Aryl-phospho-beta-D-glucosidase BglC (bglC) in Bacillus subtilis [P42403]

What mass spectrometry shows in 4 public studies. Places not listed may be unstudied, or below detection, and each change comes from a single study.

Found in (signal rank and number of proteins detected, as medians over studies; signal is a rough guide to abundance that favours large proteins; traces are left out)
* spores and germinating cells [#500 of 1500 (1 study)]

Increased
* 3% ethanol (60 min) vs untreated, in Bacillus subtilis PY79 wild-type cells: 1.6-fold (n=3)
* 32 h vs 8 h of biofilm growth, in pellicle biofilm of Bacillus subtilis NCIB 3610: 29-fold (n=3)
* moderate high-pressure superdormant spores vs initial dormant spores, in spores of Bacillus subtilis strain PS533: 1.5-fold (n=4)